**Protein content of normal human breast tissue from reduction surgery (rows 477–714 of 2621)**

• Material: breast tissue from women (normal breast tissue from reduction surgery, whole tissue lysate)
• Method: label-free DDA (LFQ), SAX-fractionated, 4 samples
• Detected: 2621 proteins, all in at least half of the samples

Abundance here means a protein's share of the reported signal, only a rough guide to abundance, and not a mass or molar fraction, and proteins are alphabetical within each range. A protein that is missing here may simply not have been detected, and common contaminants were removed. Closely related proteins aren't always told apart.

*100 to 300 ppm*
Gene name	Description
ABHD14B	Putative protein-lysine deacylase ABHD14B
ACACA	Acetyl-CoA carboxylase 1
ACADM	Medium-chain specific acyl-CoA dehydrogenase, mitochondrial
ACADS	Short-chain specific acyl-CoA dehydrogenase, mitochondrial
ACP1	Low molecular weight phosphotyrosine protein phosphatase
ACTR2	Actin-related protein 2
AIFM1	Apoptosis-inducing factor 1, mitochondrial
AK2	Adenylate kinase 2, mitochondrial
ALAD	Delta-aminolevulinic acid dehydratase
ALDH6A1	Methylmalonate-semialdehyde/malonate-semialdehyde dehydrogenase [acylating], mitochondrial
ARHGAP1	Rho GTPase-activating protein 1
ARL6IP5	PRA1 family protein 3
ARPC4	Actin-related protein 2/3 complex subunit 4
ATP5MG	ATP synthase F(0) complex subunit g, mitochondrial
ATP5PB	ATP synthase peripheral stalk subunit b, mitochondrial
ATP5PO	ATP synthase peripheral stalk subunit OSCP, mitochondrial
C1QC	Complement C1q subcomponent subunit C
C1R	Complement C1r subcomponent
C1S	Complement C1s subcomponent
CALB2	Calretinin
CALU	Calumenin
CAVIN2	Caveolae-associated protein 2
CBR1	Carbonyl reductase [NADPH] 1
CBR3	Carbonyl reductase [NADPH] 3
CCT4	T-complex protein 1 subunit delta
CDC42	Cell division control protein 42 homolog
CKAP4	Cytoskeleton-associated protein 4
CLEC3B	Tetranectin
COL3A1	Collagen alpha-1(III) chain
COL4A1	Collagen alpha-1(IV) chain
COL4A2	Collagen alpha-2(IV) chain
COPB2	Coatomer subunit beta'
COX4I1	Cytochrome c oxidase subunit 4 isoform 1, mitochondrial
CRYZ	Quinone oxidoreductase
CSE1L	Exportin-2
CSRP1	Cysteine and glycine-rich protein 1
DARS1	Aspartate--tRNA ligase, cytoplasmic
DCTN2	Dynactin subunit 2
DDAH2	Putative hydrolase DDAH2
DLAT	Dihydrolipoyllysine-residue acetyltransferase component of pyruvate dehydrogenase complex, mitochondrial
DSTN	Destrin
ECH1	Delta(3,5)-Delta(2,4)-dienoyl-CoA isomerase, mitochondrial
EHD1	EH domain-containing protein 1
EHD4	EH domain-containing protein 4
EIF4G1	Eukaryotic translation initiation factor 4 gamma 1
EMILIN1	EMILIN-1
EPB41	Protein 4.1
EPRS1	Bifunctional glutamate/proline--tRNA ligase
ERLIN2	Erlin-2
FAH	Fumarylacetoacetase
GBE1	1,4-alpha-glucan-branching enzyme
GNAS	Guanine nucleotide-binding protein G(s) subunit alpha isoforms XLas
GNB2	Guanine nucleotide-binding protein G(I)/G(S)/G(T) subunit beta-2
GNG12	Guanine nucleotide-binding protein G(I)/G(S)/G(O) subunit gamma-12
GOT2	Aspartate aminotransferase, mitochondrial
GPX1	Glutathione peroxidase 1
GRHPR	Glyoxylate reductase/hydroxypyruvate reductase
H1-0	Histone H1.0
HDGF	Hepatoma-derived growth factor
HIBADH	3-hydroxyisobutyrate dehydrogenase, mitochondrial
HLA-DRB1	HLA class II histocompatibility antigen, DRB1 beta chain
HNRNPA1/HNRNPA1L2	Heterogeneous nuclear ribonucleoprotein A1
HNRNPC/HNRNPCL1/HNRNPCL2	Heterogeneous nuclear ribonucleoproteins C1/C2
HNRNPM	Heterogeneous nuclear ribonucleoprotein M
HSD17B12	Very-long-chain 3-oxoacyl-CoA reductase
HSPA2	Heat shock-related 70 kDa protein 2
HYOU1	Hypoxia up-regulated protein 1
IGKV3-20	Immunoglobulin kappa variable 3-20
ILF3	Interleukin enhancer-binding factor 3
KHSRP	Far upstream element-binding protein 2
LASP1	LIM and SH3 domain protein 1
LGALS3	Galectin-3
LMAN1	Protein ERGIC-53
LMNB1	Lamin-B1
LRPPRC	Leucine-rich PPR motif-containing protein, mitochondrial
LTF	Lactotransferrin
MAPRE1	Microtubule-associated protein RP/EB family member 1
MTPN	Myotrophin
NAP1L4	Nucleosome assembly protein 1-like 4
NNT	NAD(P) transhydrogenase, mitochondrial
NONO	Non-POU domain-containing octamer-binding protein
NPM1	Nucleophosmin
NUTF2	Nuclear transport factor 2
OLA1	Obg-like ATPase 1
PARP1	Poly [ADP-ribose] polymerase 1
PCK2	Phosphoenolpyruvate carboxykinase [GTP], mitochondrial
PDXK	Pyridoxal kinase
PEA15	Astrocytic phosphoprotein PEA-15
PFKL	ATP-dependent 6-phosphofructokinase, liver type
PGM2	Phosphopentomutase
PON1	Serum paraoxonase/arylesterase 1
PPA1	Inorganic pyrophosphatase
PRDX4	Peroxiredoxin-4
PRKACA	cAMP-dependent protein kinase catalytic subunit alpha
PRKAR2A	cAMP-dependent protein kinase type II-alpha regulatory subunit
PRKAR2B	cAMP-dependent protein kinase type II-beta regulatory subunit
PRKCSH	Glucosidase 2 subunit beta
PSMA4	Proteasome subunit alpha type-4
PSMA5	Proteasome subunit alpha type-5
PSMC3	26S proteasome regulatory subunit 6A
PSMC6	26S proteasome regulatory subunit 10B
PSMD1	26S proteasome non-ATPase regulatory subunit 1
PSMD11	26S proteasome non-ATPase regulatory subunit 11
PSMD2	26S proteasome non-ATPase regulatory subunit 2
PSMD3	26S proteasome non-ATPase regulatory subunit 3
RAB14	Ras-related protein Rab-14
RAB1B	Ras-related protein Rab-1B
RAB6A	Ras-related protein Rab-6A
RAD23B	UV excision repair protein RAD23 homolog B
RHOC	Rho-related GTP-binding protein RhoC
RPL10	Large ribosomal subunit protein uL16
RPL12	Large ribosomal subunit protein uL11
RPL18	Large ribosomal subunit protein eL18
RPL3	Large ribosomal subunit protein uL3
RPS13	Small ribosomal subunit protein uS15
RPS9	Small ribosomal subunit protein uS4
RTCB	RNA-splicing ligase RtcB homolog
S100A11	Protein S100-A11
SAMHD1	Deoxynucleoside triphosphate triphosphohydrolase SAMHD1
SDHA	Succinate dehydrogenase [ubiquinone] flavoprotein subunit, mitochondrial
SERPINB1	Leukocyte elastase inhibitor
SH3BGRL3	SH3 domain-binding glutamic acid-rich-like protein 3
SOD1	Superoxide dismutase [Cu-Zn]
SOD2	Superoxide dismutase [Mn], mitochondrial
SUCLA2	Succinate--CoA ligase [ADP-forming] subunit beta, mitochondrial
SUCLG2	Succinate--CoA ligase [GDP-forming] subunit beta, mitochondrial
TMED10	Transmembrane emp24 domain-containing protein 10
TNXB	Tenascin-X
TPM3	Tropomyosin alpha-3 chain
TPT1	Translationally-controlled tumor protein
TUBA1B	Tubulin alpha-1B chain
UBE2N/UBE2NL	Ubiquitin-conjugating enzyme E2 N
USP5	Ubiquitin carboxyl-terminal hydrolase 5
UTRN	Utrophin
VPS13C	Intermembrane lipid transfer protein VPS13C
XRCC5	X-ray repair cross-complementing protein 5

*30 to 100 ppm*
Gene name	Description
ACTR1A	Alpha-centractin
AK1	Adenylate kinase isoenzyme 1
AKR1B1	Aldo-keto reductase family 1 member B1
ALDH3A2	Aldehyde dehydrogenase family 3 member A2
ALDH7A1	Alpha-aminoadipic semialdehyde dehydrogenase
APRT	Adenine phosphoribosyltransferase
ARHGDIB	Rho GDP-dissociation inhibitor 2
ATP1A1	Sodium/potassium-transporting ATPase subunit alpha-1
ATP5F1C	ATP synthase F(1) complex subunit gamma, mitochondrial
ATP6V1A	V-type proton ATPase catalytic subunit A
BSG	Basigin
C1QB	Complement C1q subcomponent subunit B
C7	Complement component C7
CCT7	T-complex protein 1 subunit eta
CD59	CD59 glycoprotein
CDC37	Hsp90 co-chaperone Cdc37
COL18A1	Collagen alpha-1(XVIII) chain
COPG1	Coatomer subunit gamma-1
CPNE3	Copine-3
CYRIB	CYFIP-related Rac1 interactor B
DCTN1	Dynactin subunit 1
DCXR	L-xylulose reductase
DDOST	Dolichyl-diphosphooligosaccharide--protein glycosyltransferase 48 kDa subunit
DDX39B	Spliceosome RNA helicase DDX39B
DPP3	Dipeptidyl peptidase 3
DYNC1I2	Cytoplasmic dynein 1 intermediate chain 2
ECHDC1	Ethylmalonyl-CoA decarboxylase
EIF2S3/EIF2S3B	Eukaryotic translation initiation factor 2 subunit 3
EPB42	Protein 4.2
ERAP1	Endoplasmic reticulum aminopeptidase 1
EZR	Ezrin
GATD3	Glutamine amidotransferase-like class 1 domain-containing protein 3, mitochondrial
GNAI1	Guanine nucleotide-binding protein G(i) subunit alpha-1
GSTM3	Glutathione S-transferase Mu 3
H2BC21/H2BC3/H2BC17/…	Histone H2B type 2-E
HIBCH	3-hydroxyisobutyryl-CoA hydrolase, mitochondrial
HINT1	Adenosine 5'-monophosphoramidase HINT1
HP1BP3	Heterochromatin protein 1-binding protein 3
HSD17B4	Peroxisomal multifunctional enzyme type 2
HSDL2	Hydroxysteroid dehydrogenase-like protein 2
IGHV3-7/IGHV3-21/IGHV3-48/…	Immunoglobulin heavy variable 3-7
IGHV3-72	Immunoglobulin heavy variable 3-72
IGHV3-74/IGHV3-66/IGHV3-53	Immunoglobulin heavy variable 3-74
IGHV4-34/IGHV4-38-2/IGHV4-30-4/…	Immunoglobulin heavy variable 4-34
ITIH3	Inter-alpha-trypsin inhibitor heavy chain H3
KTN1	Kinectin
LIMS1	LIM and senescent cell antigen-like-containing domain protein 1
LPP	Lipoma-preferred partner
MACROH2A1	Core histone macro-H2A.1
MAL2	Protein MAL2
MAPK1	Mitogen-activated protein kinase 1
MATR3	Matrin-3
MTCH2	Mitochondrial carrier homolog 2
NAPA	Alpha-soluble NSF attachment protein
NIT2	Omega-amidase NIT2
PCOLCE	Procollagen C-endopeptidase enhancer 1
PDHA1	Pyruvate dehydrogenase E1 component subunit alpha, somatic form, mitochondrial
PDLIM1	PDZ and LIM domain protein 1
PHGDH	D-3-phosphoglycerate dehydrogenase
POGLUT1	Protein O-glucosyltransferase 1
PSMA1	Proteasome subunit alpha type-1
PSMC1	26S proteasome regulatory subunit 4
PSMD12	26S proteasome non-ATPase regulatory subunit 12
PSMD4	26S proteasome non-ATPase regulatory subunit 4
QDPR	Dihydropteridine reductase
RAB5C	Ras-related protein Rab-5C
RARS1	Arginine--tRNA ligase, cytoplasmic
RETSAT	All-trans-retinol 13,14-reductase
RPL11	Large ribosomal subunit protein uL5
RPL13	Large ribosomal subunit protein eL13
RPL6	Large ribosomal subunit protein eL6
RPL7A	Large ribosomal subunit protein eL8
RPS11	Small ribosomal subunit protein uS17
RPS12	Small ribosomal subunit protein eS12
RPS5	Small ribosomal subunit protein uS7
RPS6	Small ribosomal subunit protein eS6
RSU1	Ras suppressor protein 1
RUVBL1	RuvB-like 1
S100A4	Protein S100-A4
SEPTIN9	Septin-9
SERPIND1	Heparin cofactor 2
SHMT1	Serine hydroxymethyltransferase, cytosolic
SLC25A1	Tricarboxylate transport protein, mitochondrial
SLC25A5	ADP/ATP translocase 2
SNX2	Sorting nexin-2
SNX5	Sorting nexin-5
SSB	Lupus La protein
SUCLG1	Succinate--CoA ligase [ADP/GDP-forming] subunit alpha, mitochondrial
TBC1D10B	TBC1 domain family member 10B
TGM2	Protein-glutamine gamma-glutamyltransferase 2
TMEM200B	Transmembrane protein 200B
TMT1A	Thiol S-methyltransferase TMT1A
TPM2	Tropomyosin beta chain
TRARG1	Trafficking regulator of GLUT4 1
TST	Thiosulfate sulfurtransferase
TXNL1	Thioredoxin-like protein 1
UCHL3	Ubiquitin carboxyl-terminal hydrolase isozyme L3
UGGT1	UDP-glucose:glycoprotein glucosyltransferase 1
USO1	General vesicular transport factor p115
VAT1	Synaptic vesicle membrane protein VAT-1 homolog
VPS26A	Vacuolar protein sorting-associated protein 26A
ZYX	Zyxin